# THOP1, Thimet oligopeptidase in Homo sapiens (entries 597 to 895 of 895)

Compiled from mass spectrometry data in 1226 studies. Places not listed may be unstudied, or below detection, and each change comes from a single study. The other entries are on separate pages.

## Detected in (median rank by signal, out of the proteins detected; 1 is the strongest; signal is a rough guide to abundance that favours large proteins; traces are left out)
- ovarian tumor: #2600 of 7300 (3 studies, 2100 to 3600)
- HEL cells: #2300 of 5500 (1 study)
- umbilical cord blood: #1400 of 2200 (1 study)
- stem cell-derived islets: #2100 of 4700 (1 study)
- bone marrow: #1900 of 3800 (2 studies, 1300 to 2500)
- gingival fibroblasts (Homo sapiens with Human alphaherpesvirus 1): #2200 of 5200 (1 study)
- PC-3 and PC-3M cells: #1600 of 2600 (1 study)
- left ventricle: #2300 of 5600 (4 studies, 2200 to 2400)
- 2-cell embryo: #2400 of 6100 (1 study)
- HFF-1 cells (Homo sapiens with Human betaherpesvirus 5): #2200 of 5100 (1 study)
- Huh7 cells (Homo sapiens with Severe acute respiratory syndrome coronavirus 2): #2400 of 5900 (2 studies, 2200 to 2600)
- OMM2.3 cells: #1800 of 3300 (1 study)
- differentiated neurons: #1800 of 3200 (1 study)
- 3D bone model: #1800 of 3300 (1 study)
- induced regulatory T cells: #1900 of 3500 (1 study)
- cytotrophoblast progenitor cells: #1700 of 2900 (1 study)
- kidney tubules: #2200 of 5000 (1 study)
- epidermis of skin equivalent: #1900 of 3700 (1 study)
- Capan-2 cells: #1600 of 2400 (3 studies, 1100 to 2100)
- meninges: #1600 of 2400 (1 study)
- skeletal muscle fibers: #1500 of 2200 (1 study)
- stratum corneum: #1900 of 3500 (1 study)
- IMR-32 cells: #1800 of 3200 (1 study)
- MCF7-TR cells: #1800 of 3100 (1 study)
- iPSC-derived astrocytes: #2600 of 6800 (4 studies, 1900 to 3600)
- colon mucosa: #2200 of 4600 (2 studies, 1900 to 2400)
- BxPC-3 cells: #1800 of 3300 (3 studies, 1000 to 2000)
- skin: #1900 of 3600 (8 studies, middle half 1800 to 2100)
- hepatic progenitor cells: #1900 of 3400 (1 study)
- breast: #2600 of 6600 (2 studies, 1600 to 3600)
- sperm: #2200 of 4500 (6 studies, 670 to 2600)
- JHOC-5 cells: #2700 of 6900 (2 studies, 2400 to 2900)
- skeletal muscle: #2000 of 3700 (6 studies, 770 to 3100)
- HMC3 cells: #2900 of 8100 (2 studies)
- WI-38 cells: #1600 of 2500 (1 study)
- tear fluid: #1800 of 3100 (4 studies, 1500 to 2000)
- epidermis: #1600 of 2400 (2 studies, 1400 to 1800)
- Expi293F cells: #1900 of 3400 (1 study)
- pancreatic cancer cell lines: #1900 of 3500 (1 study)
- intrahepatic cholangiocarcinoma cell lines: #1700 of 2700 (1 study)
- MUTZ-3 cells: #2100 of 4200 (1 study)
- brain organoids (Homo sapiens with Oropouche virus): #2400 of 5200 (1 study)
- iPSC-derived midbrain dopaminergic neurons: #2700 of 6800 (2 studies, 2700 to 2800)
- glioblastoma tumor: #1800 of 3100 (1 study)
- temporal cortex: #2300 of 4800 (2 studies, 1800 to 2800)
- cortical plate: #1700 of 2600 (1 study)
- NIH:OVCAR-3 cells: #2400 of 4900 (1 study)
- iPSC-derived neurons: #2800 of 6800 (6 studies, 1100 to 4000)
- esophagus: #2600 of 5900 (2 studies, 2300 to 2900)
- germinal vesicle oocytes: #2600 of 6000 (1 study)
- myocardium: #2600 of 6000 (1 study)
- NCI-H838 cells: #1900 of 3100 (1 study)
- brainstem: #2100 of 4000 (1 study)
- aortic smooth muscle cells: #2500 of 5300 (1 study)
- blood neutrophils: #2100 of 4000 (7 studies, 390 to 2700)
- HCC1937 cells: #2200 of 4100 (1 study)
- H1975 cells: #1900 of 3000 (1 study)
- HFF-1 cells: #2300 of 4700 (4 studies, 1600 to 2600)
- middle temporal gyrus: #2000 of 3200 (1 study)
- platelets: #2000 of 3500 (3 studies, 2000 to 2300)
- femoral artery: #2100 of 3600 (1 study)
- skeletal muscle myotubes: #2000 of 3400 (2 studies, 1700 to 2300)
- SU.86.86 cells: #3100 of 7900 (1 study)
- Tig120 fibroblasts: #2000 of 3500 (1 study)
- proximal tubular epithelial cells: #2800 of 6400 (1 study)
- CD8+ CAR-T cells: #2800 of 6400 (1 study)
- KURAMOCHI cells: #2500 of 5100 (1 study)
- ventricular zone: #1800 of 2600 (1 study)
- alveolar type 2 epithelial cells: #1800 of 2600 (1 study)
- premotor cortex: #2100 of 3700 (1 study)
- hepatocyte-like cells: #2000 of 3300 (1 study)
- OVCAR-3 cells: #3300 of 8700 (2 studies, 2700 to 3800)
- HGEK-16 gingival keratinocytes (Homo sapiens with Aggregatibacter aphrophilus): #2000 of 3300 (1 study)
- AGS cells: #2600 of 5300 (3 studies, 1400 to 2700)
- olfactory bulb: #2000 of 3000 (2 studies, 1700 to 2200)
- macrophages: #2100 of 3600 (2 studies, 2100 to 2200)
- kidney cortex: #2800 of 6200 (1 study)
- HGEK-16 gingival keratinocytes (Homo sapiens with Aggregatibacter actinomycetemcomitans): #2000 of 3300 (1 study)
- interventricular septum: #2600 of 5400 (1 study)
- telencephalic organoids: #2700 of 5900 (1 study)
- ERα-CALUX cells: #2500 of 4700 (1 study)
- melanoma tumor: #1900 of 2700 (1 study)
- adrenal gland: #3000 of 6900 (2 studies, 2900 to 3100)
- high-grade glioma: #2400 of 4600 (1 study)
- HGEK-16 gingival keratinocytes (Homo sapiens with Aggregatibacter aphrophilus with Aggregatibacter actinomycetemcomitans): #2100 of 3300 (1 study)
- QH cells: #2200 of 3500 (1 study)
- adipose-derived stem cells: #2000 of 3100 (1 study)
- head and neck squamous cell carcinoma tumor: #3500 of 9200 (1 study)
- HGEK-16 gingival keratinocytes: #2000 of 3100 (1 study)
- hepatic stellate cells: #2900 of 6400 (1 study)
- SK-HEP-1 cells: #2200 of 3600 (1 study)
- adipocytes: #2200 of 3700 (2 studies, 1900 to 2600)
- neutrophils: #2000 of 3000 (3 studies, 580 to 2800)
- circulating osteoprogenitor cells: #2000 of 2900 (1 study)
- intestinal organoid monolayers (Homo sapiens with microbial community): #2900 of 6300 (1 study)
- NCI-H1650 cells: #2100 of 3300 (1 study)
- sensorimotor cortex: #2100 of 3200 (1 study)
- oral squamous cell carcinoma: #2500 of 4600 (1 study)
- organotypic epidermis: #3000 of 6700 (1 study)
- SeAx cells: #2200 of 3500 (1 study)
- CaOV3 cells: #2600 of 5000 (1 study)
- MDA-MB-415 cells: #2400 of 4000 (1 study)
- vertebra: #2800 of 5700 (1 study)
- brainstem organoids: #2100 of 3000 (1 study)
- occipital cortex: #2300 of 3800 (1 study)
- exocrine pancreas: #3100 of 6700 (1 study)
- blastocyst: #2900 of 5800 (1 study)
- temporal lobe: #2300 of 3800 (1 study)
- skull: #2700 of 5100 (1 study)
- skull bone marrow: #2500 of 4300 (1 study)
- KYSE-270 cells: #3500 of 8300 (1 study)
- aortic valve: #2400 of 3800 (1 study)
- cardiac fibroblasts: #2200 of 3200 (2 studies, 1600 to 2700)
- ovarian carcinoma: #2600 of 4400 (1 study)
- thyroid gland: #2500 of 4100 (2 studies)
- teratoma: #2300 of 3400 (1 study)
- pelvis: #2900 of 5400 (1 study)
- kidney: #2900 of 5400 (2 studies, 2700 to 3100)
- pancreas: #3100 of 6200 (3 studies, 1000 to 3900)
- right atrial appendage: #2600 of 3900 (1 study)
- parietal cortex: #2500 of 3700 (1 study)
- nasal mucosa: #2600 of 4000 (1 study)
- tonsil: #2900 of 5000 (1 study)
- heart: #2900 of 4300 (2 studies)
- endometrium: #2800 of 4000 (1 study)
- urinary bladder: #3000 of 4600 (1 study)
- colon goblet cells: #3600 of 6800 (1 study)
- transplanted colon organoids: #3100 of 4700 (1 study)
- colorectal adenoma: #3300 of 5200 (2 studies, 3200 to 3500)
- anterior lens capsule: #3400 of 5500 (1 study)
- pelvis bone marrow: #3400 of 5500 (1 study)
- induced hepatocytes: #3800 of 5900 (1 study)
- vertebra bone marrow: #3700 of 5400 (1 study)
- TIG-3 cells: #4100 of 6700 (1 study)
- PEO1 cells: #4200 of 6300 (1 study)
- jejunal mucosa: #4200 of 6400 (1 study)

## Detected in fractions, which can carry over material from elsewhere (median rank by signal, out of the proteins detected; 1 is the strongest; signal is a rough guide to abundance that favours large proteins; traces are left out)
- H1299 cells, nuclear inclusions: #170 of 3300 (1 study)
- colorectal cancer cell lines, culture medium: #240 of 4100 (1 study)
- fibroblasts, cytosol (Homo sapiens with Murine respirovirus): #330 of 5900 (1 study)
- K562 cells, NP-40-soluble fraction: #320 of 5400 (1 study)
- fibroblasts, cytosol: #380 of 6100 (1 study)
- MDA-MB-231 cells, culture medium: #280 of 2800 (2 studies, 170 to 390)
- HPDE cells, culture medium: #230 of 2000 (1 study)
- MHCCLM3 cells, extracellular vesicles: #200 of 1500 (1 study)
- lung cancer cell lines, culture medium: #350 of 4100 (1 study)
- retina, lysis buffer extract: #400 of 4400 (1 study)
- KM12L4a cells, culture medium: #320 of 2700 (1 study)
- SUIT-2 cells, culture medium: #270 of 1900 (1 study)
- LS1034 cells, culture medium: #470 of 5700 (1 study)
- angular gyrus, sarkosyl-insoluble fraction: #400 of 4000 (1 study)
- H1975 cells, culture medium: #220 of 1200 (1 study)
- pancreatic cancer cell lines, culture medium: #420 of 4100 (1 study)
- HNSCC cell lines, culture medium: #390 of 3000 (1 study)
- IMR-90 cells, soluble fraction: #600 of 7100 (1 study)
- endometrial stromal cells, culture medium: #180 of 620 (1 study)
- cancer-associated fibroblasts, culture medium: #470 of 4100 (1 study)
- MIA PaCa-2 cells, soluble fraction: #340 of 2000 (1 study)
- glioblastoma cells, culture medium: #380 of 2300 (2 studies, 290 to 480)
- SW480 cells, culture medium: #500 of 3700 (2 studies, 490 to 510)
- Huh7 cells, culture medium: #310 of 1400 (1 study)
- HEK293 cells, cytosol: #520 of 3500 (1 study)
- DiFi cells, extracellular nanoparticles: #320 of 1300 (1 study)
- MEG-01 cells, secretome: #440 of 2300 (1 study)
- HBEC34-KT cells, culture medium: #680 of 5000 (1 study)
- HCC4018 cells, culture medium: #370 of 1500 (1 study)
- HEK293 cells, culture medium: #350 of 1300 (1 study)
- fibroblasts, culture medium: #420 of 1700 (1 study)
- RKO cells, culture medium: #480 of 2200 (1 study)
- HCT116 cells, culture medium: #510 of 2400 (2 studies, 470 to 550)
- LoVo cells, culture medium: #480 of 2100 (1 study)
- HS-5 cells, culture medium: #470 of 1900 (1 study)
- MIA PaCa-2 cells, culture medium: #540 of 2600 (2 studies, 530 to 560)
- HCT116 cells, cytoplasm: #590 of 3000 (2 studies, 440 to 750)
- MHCC97L cells, extracellular vesicles: #420 of 1500 (1 study)
- pancreatic ductal adenocarcinoma cells, secretome: #620 of 3100 (1 study)
- LoVo cells, extracellular vesicles: #510 of 2000 (1 study)
- MDA-MB-468 cells, culture medium: #600 of 2400 (1 study)
- MDA-MB-231 cells, cytosol: #810 of 4200 (1 study)
- colorectal cancer organoids, culture medium: #760 of 3700 (1 study)
- U937 cells, culture medium: #580 of 2100 (1 study)
- SW480 cells, extracellular vesicles: #570 of 2000 (1 study)
- HUVEC, culture medium: #720 of 3100 (1 study)
- HEK293F cells, cytoplasm: #990 of 5700 (1 study)
- 3D bone model, culture medium: #640 of 2300 (1 study)
- Huh7 cells, cytoplasm: #1000 of 5700 (1 study)
- PANC-1 cells, culture medium: #730 of 2800 (1 study)
- hippocampus, RIPA buffer extract: #910 of 4200 (1 study)
- retina, RIPA buffer extract: #980 of 4600 (1 study)
- hippocampus, lysis buffer extract: #970 of 4300 (1 study)
- myotubes, culture medium: #740 of 2500 (1 study)
- Jurkat cells, extracellular vesicles: #1000 of 4100 (2 studies, 800 to 1200)
- HEK293T cells, microsomes: #1400 of 6400 (1 study)
- HEK293 cells, soluble fraction: #1200 of 4300 (1 study)
- engineered vascular tissue, ECM-enriched extract (guanidine): #1700 of 7800 (1 study)
- engineered vascular tissue, soluble extract: #1900 of 8100 (1 study)
- spinal cord, synaptoneurosomes: #1600 of 5500 (1 study)
- A549 cells, late endosomes (Homo sapiens with Influenza A virus): #2000 of 7200 (1 study)

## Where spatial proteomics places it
- cytosol: U2OS cells, NCI-H2009 cells, Flp-In 293 cells, HFFF2 cells, HEK293 cells, SGBS adipocytes, SGBS preadipocytes, THP-1 cells, iNeurons, iPSC-CMs, CFBE41o- cells, A549 cells

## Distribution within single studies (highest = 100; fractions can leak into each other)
- RKO cells 100, HT-29 cells 65, induced pluripotent stem cells 57
- OCI-AML5 cells 100, MV4-11 cells 97, RS4;11 cells 95, EOL-1 cells 92, down to SET-2 cells 26
- G-361 cells 100, SH-4 cells 76, A375 cells 54, RPMI-7951 cells 54, down to SK-MEL-1 cells 44
- ALL-PO cells 100, TANOUE cells 91, COG-LL-356h cells 75, MN-60 cells 74, down to NALM-6 cells 42
- COR-L24 cells 100, TT cells 58, SU.86.86 cells 35, KYSE-270 cells 26
- MKN cells 100, HFE cells 68, NUGC cells 44
- HCT116 cells 100, RPE1 cells 82, HEK293T cells 67, U2OS cells 47
- HuH-1 cells 100, Hep3B cells 89, SNU-387 cells 74, HepG2 cells 72, down to SNU-182 cells 26
- NCI-H1975 cells 100, K562 cells 59, A431 cells 56, SK-MEL-2 cells 54, down to MCF7 cells 33
- Panc 10.05 cells 100, HPAC cells 58, SW1990 cells 45, MIA PaCa-2 cells 40, down to AsPC-1 cells 31
- HuH-1 cells 100, Hep3B cells 89, PH5CM-LTb1 cells 77, PH5CH-LTm cells 74, down to SNU-182 cells 26
- A2780 cells 100, ES-2 cells 98, SK-OV-3 cells 81, IGROV1 cells 71, down to CaOV3 cells 40
- fractions of neural stem cells: cytosol 100, whole 86, nucleus 34
- K562 cells 100, NOMO-1 cells 70, MOLM-16 cells 45

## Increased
- SARS-CoV-2 infection (24 h) vs mock [human Calu-3 cells]: 1.7-fold (n=3)
- day 120 vs day 0 of differentiation [human cerebral organoids derived from stem cells]: 1.4-fold (n=4)
- colorectal adenocarcinoma vs matched benign colonic mucosa [colorectal adenocarcinoma tissue of colorectal cancer patients vs colonic mucosa of colorectal cancer patients]: 1.9-fold (n=15)
- USP18 knockout vs wild type, both treated with IFN [human HAP1 cells]: 1.5-fold (n=3)
- HNF4A DNA-binding domain deletion vs wild type, at day 16 [immature hepatocytes (day 16 of differentiation) derived from human embryonic stem cells]: 1.6-fold (n=4)
- day 7 of neuronal differentiation vs undifferentiated iPSCs [human KOLF2.1J iPSCs differentiated into neurons in culture]: 1.9-fold (n=5)
- day 10 of neuronal differentiation vs undifferentiated iPSCs [human KOLF2.1J iPSCs differentiated into neurons in culture]: 1.5-fold (n=5)
- day 21 of neuronal differentiation vs undifferentiated iPSCs [human KOLF2.1J iPSCs differentiated into neurons in culture]: 1.5-fold (n=5)
- day 28 of neuronal differentiation vs undifferentiated iPSCs [human KOLF2.1J iPSCs differentiated into neurons in culture]: 1.5-fold (n=5)
- ATP6V1E1 knockdown vs non-targeting control [lysosomes isolated by Lyso-IP from human K562 CRISPRi cells (total lysosomal extract)]: 1.4-fold (n=3)
- LNCaP prostate cancer cells vs benign RWPE-1 cells, both in MEM [human LNCaP prostate cancer cells vs human RWPE-1 benign prostate epithelial cells]: 1.6-fold (n=3)
- palbociclib (7 days) vs DMSO [serum-free culture medium of human MDA-MB-231 breast cancer cells]: 1.3-fold (n=3)
- 5 uM brequinar (7 days) vs DMSO [human PaTu-8902 pancreatic cancer cells]: 1.3-fold (n=3)
- STAU1 knockdown vs control [human RD embryonal rhabdomyosarcoma cells]: 2.4-fold (n=3)
- SW620 vs SW480 cells [human SW620 colorectal adenocarcinoma cells vs human SW480 colorectal adenocarcinoma cells]: 1.6-fold (n=3)
- TNF plus cycloheximide (24 h) vs before treatment [culture supernatant of human THP-1 cells]: 1.9-fold (n=4)

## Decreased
- term vs second trimester gestation [extracellular vesicles isolated from human amniotic fluid]: 1.9-fold (n=6)
- osteogenic induction for 14 days vs growth medium (day 0), mock control cells [human ASC/TERT1 adipose-derived mesenchymal stem cells carrying an empty vector]: 1.7-fold (n=3)
- osteogenic induction for 14 days vs growth medium (day 0), control shRNA cells [human ASC/TERT1 adipose-derived mesenchymal stem cells carrying a control shRNA vector]: 1.6-fold (n=3)
- cortical organoids (BrainPhys medium) vs undifferentiated iPSCs [10-week cortical organoids differentiated from human induced pluripotent stem cells vs human induced pluripotent stem cells (UCLiOO017-A-1 line)]: 2-fold (n=3)
- neoplastic parenchyma vs histologically healthy acinar parenchyma [microdissected parenchymal regions of pancreas from pancreatic ductal adenocarcinoma patients]: 2.6-fold (n=9)
- TGFB1 (10 ng/mL, 48 h) vs untreated [human HCCLM3 hepatocellular carcinoma cells]: 1.5-fold (n=3)
- chronic heat stress 39 °C for 4 days vs 37 °C, wild type [human HEK293T cells]: 1.6-fold (n=3)
- cPDS vs untreated [human HEK293T cells]: 1.7-fold (n=5)
- day 12 of HC3X differentiation vs day 0 undifferentiated [human induced pluripotent stem cells undergoing hepatogenic differentiation]: 1.7-fold (n=4)
- day 20 of HC3X differentiation vs day 0 undifferentiated [human induced pluripotent stem cells undergoing hepatogenic differentiation]: 1.9-fold (n=4)
- MG132 (from 2 h after infection) vs no MG132, in vaccinia virus infection at 12 h [human HFFF-TERT fibroblasts]: 1.3-fold (n=3)
- narciclasine (24 h) vs DMSO [human HMC3 microglial cells]: 1.5-fold (n=3)
- Torin2 (24 h) vs DMSO [human HMC3 microglial cells]: 1.6-fold (n=3)
- induced hepatocytes vs iPSCs, both control [induced hepatocytes differentiated from human iPSCs in culture vs human induced pluripotent stem cells]: 2.3-fold (n=5)
- Ngn2-induced neurons (18 days) vs hiPSCs [human hiPSC-derived Ngn2-induced neurons vs human hiPSCs]: 2.1-fold (n=2)
- day 4 vs day 0 of neuronal differentiation [H9 human embryonic stem cells differentiating into induced neurons by NGN2 induction]: 1.4-fold (n=2)
- day 6 vs day 0 of neuronal differentiation [H9 human embryonic stem cells differentiating into induced neurons by NGN2 induction]: 1.4-fold (n=2)
- day 8 vs day 0 of neuronal differentiation [H9 human embryonic stem cells differentiating into induced neurons by NGN2 induction]: 1.4-fold (n=2)
- day 10 vs day 0 of neuronal differentiation [H9 human embryonic stem cells differentiating into induced neurons by NGN2 induction]: 1.4-fold (n=2)
- day 12 vs day 0 of neuronal differentiation [H9 human embryonic stem cells differentiating into induced neurons by NGN2 induction]: 1.5-fold (n=2)
- 9 days of differentiation vs undifferentiated iPSCs [human iPSC-derived NGN2-induced glial-free excitatory neurons (igNeurons) differentiated from iPSCs]: 1.9-fold (n=3)
- day 40 neurons vs undifferentiated iPSCs [human iPSC-derived NGN2-induced glial-free excitatory neurons (igNeurons) differentiated from iPSCs]: 3.2-fold (n=3)
- day 14 of neuronal induction vs undifferentiated iPSCs [human iPSC-derived cells carrying doxycycline-inducible NGN2, cultured feeder-free]: 2-fold (n=3)
- day 5 vs day 0 of doxycycline-induced NGN3 differentiation [human NGN3-inducible iPSC-derived neurons (NGN3m line) differentiated in culture]: 2.3-fold (n=3)
- day 5 vs day 3 of doxycycline-induced NGN3 differentiation [human NGN3-inducible iPSC-derived neurons (NGN3m line) differentiated in culture]: 1.8-fold (n=3)
- day 7 of differentiation vs day 0 iPSCs [human Ff-I01 iPSCs differentiated into hepatocyte-like cells in 2D culture]: 2.2-fold (n=3)
- day 9 of differentiation vs day 0 iPSCs [human Ff-I01 iPSCs differentiated into hepatocyte-like cells in 2D culture]: 1.9-fold (n=3)
- day 11 of differentiation vs day 0 iPSCs [human Ff-I01 iPSCs differentiated into hepatocyte-like cells in 2D culture]: 2.9-fold (n=3)
- day 13 of differentiation vs day 0 iPSCs [human Ff-I01 iPSCs differentiated into hepatocyte-like cells in 2D culture]: 3-fold (n=3); this study has 2 more such comparisons
- apical-out suspension culture vs Matrigel culture, both in differentiation medium for 6 days [human jejunal enteroids derived from adult stem cells]: 2-fold (n=4)
- chronic BRAF-inhibitor resistant vs parental, both DMSO-treated [human K029A melanoma cells]: 1.4-fold (n=3)
- lymphocyte-rich hepatocellular carcinoma vs adjacent normal tissue [formalin-fixed paraffin-embedded liver tissue from patients with hepatocellular carcinoma]: 1.6-fold (n=13)
- day 15 of differentiation vs day 0, wild type [human LUHMES cells differentiated towards neurons in culture]: 1.6-fold (n=3)
- co-culture with neural progenitor cells vs spheroids alone [human MCF-7 breast cancer cells FACS-sorted from 3D spheroids]: 1.3-fold (n=4)
- CPYPP (10 µM, 24 h) vs untreated [human MDA-MB-435 cells]: 2-fold (n=2)
- PC3 prostate cancer cells vs benign RWPE-1 cells, both in MEM [human PC3 prostate cancer cells vs human RWPE-1 benign prostate epithelial cells]: 1.7-fold (n=3)
- day 8 vs day 0 of neuronal induction, 3D culture [human ReNcell neural stem cells differentiated into neurons]: 1.5-fold (n=2)
- day 18 vs day 0 of neuronal induction, 3D culture [human ReNcell neural stem cells differentiated into neurons]: 1.8-fold (n=2)
- retinoic acid in 10% FBS for 6 days vs undifferentiated [human SH-SY5Y neuroblastoma cells]: 1.6-fold (n=3)
- oxaliplatin vs untreated, both with scramble siRNA [human SW620 colorectal cancer cells]: 5.1-fold (n=3)
- oxaliplatin vs untreated, both with OGT knockdown [human SW620 colorectal cancer cells]: 4.6-fold (n=3)

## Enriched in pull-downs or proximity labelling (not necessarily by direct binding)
- GlcNAz labeling vs no GlcNAz [GlcNAz click-chemistry pull-downs from human HEK293T cells]: 4.7-fold (n=3)
- Ap3A photoaffinity probe with UV vs beads only [streptavidin pull-downs from human HEK293T cell lysate]: quantified only in Ap3A probe (n=3)
- Ap3A photoaffinity probe vs control compound con-1 [streptavidin pull-downs from human HEK293T cell lysate]: quantified only in Ap3A probe (n=3)
- Ap3A photoaffinity probe with UV vs without UV [streptavidin pull-downs from human HEK293T cell lysate]: quantified only in Ap3A probe (n=3)

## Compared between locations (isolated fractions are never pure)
- density fraction 4 (endo-lysosomal-enriched EVs) vs fraction 1 (plasma membrane-enriched EVs) [extracellular vesicles isolated by density gradient from postmortem brain tissue of individuals with Alzheimer's disease]: 2.3-fold lower (n=8)
- density fraction 7 (mitochondria-enriched EVs) vs fraction 4 (endo-lysosomal-enriched EVs) [extracellular vesicles isolated by density gradient from postmortem brain tissue of individuals with Alzheimer's disease]: 1.8-fold lower (n=8)
- density fraction 8 vs fraction 1 [extracellular vesicles isolated by density gradient from postmortem brain tissue of individuals with Alzheimer's disease]: 4.4-fold lower (n=5)
- CAF secretome vs colorectal cancer cell secretome [Homo sapiens culture medium]: 1.6-fold lower (n=9)
- nucleus vs cytosol, resting cells [Homo sapiens CD4+ T cells]: 4-fold lower (n=3)
- membrane/organelle fraction vs cytosol, resting cells [Homo sapiens CD4+ T cells]: 3.2-fold lower (n=3)
- isolated cerebral vessels vs bulk cortical tissue [cortical brain tissue of healthy adult humans]: 3.4-fold lower (n=4)
- nucleus vs cytoplasm in mock-infected cells [Homo sapiens cultured cells]: 16-fold lower (n=4)
- fibroblasts vs iPSCs [Homo sapiens]: 1.4-fold higher (n=3)
- nuclear fraction vs cytoplasmic fraction [Homo sapiens HEK293F cells]: 8.3-fold lower (n=4)
- microsomes vs cell lysate [human HEK293T cells expressing cleavable epitope-tagged REEP5]: 1.4-fold lower (n=3)
- microsomes vs cell lysate [human HEK293T cells expressing cleavable epitope-tagged SEC61b]: 1.6-fold lower (n=3)
- Huh-7 Lunet hepatoma cells vs HEK293 cells [Homo sapiens]: 1.5-fold higher (n=4)
- MCF-7 vs HEK293 cells [Homo sapiens]: 3.6-fold lower (n=3)
- nucleus vs whole cell input [human neural stem cells]: 2.3-fold lower (n=4)
- nucleus vs cytosol [human neural stem cells]: 2.9-fold lower (n=4)
- RKO cells vs iPSCs [Homo sapiens]: 1.8-fold higher (n=3)
- small membrane-bound remnants vs cell lysate [human SW620 colorectal cancer cells]: quantified only in SW620 lysate (n=3)

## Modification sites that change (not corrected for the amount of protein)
- K165 acetylation (P52888): HDAC3 knockout with catalytically inactive HDAC3 vs wild type [human HAP1 cells]: 1.4-fold lower (n=3)
- K220 acetylation (P52888): HDAC3 knockout with catalytically inactive HDAC3 vs wild type [human HAP1 cells]: 1.5-fold lower (n=3)
- K229 acetylation (P52888): HDAC3 knockout with catalytically inactive HDAC3 vs wild type [human HAP1 cells]: 1.4-fold lower (n=3)
- K421 acetylation (P52888): HDAC3 knockout with catalytically inactive HDAC3 vs wild type [human HAP1 cells]: 1.5-fold lower (n=3)
- K628 acetylation (P52888): HDAC3 knockout with catalytically inactive HDAC3 vs wild type [human HAP1 cells]: 1.4-fold lower (n=3)
- K7 acetylation (K7EP46): MS-275 (3 µM, 24 h) vs untreated [human HAP1 cells]: 4.4-fold higher (n=3)
- S16 phosphorylation (P52888): 10% serum (10 min) vs untreated [human cardiac myocytes (HCM) in culture]: 100-fold lower (n=4)
- S16 phosphorylation (P52888): 10 µM ALGERNON (72 h) vs untreated [human U251 glioblastoma cells]: 2.5-fold lower (n=4)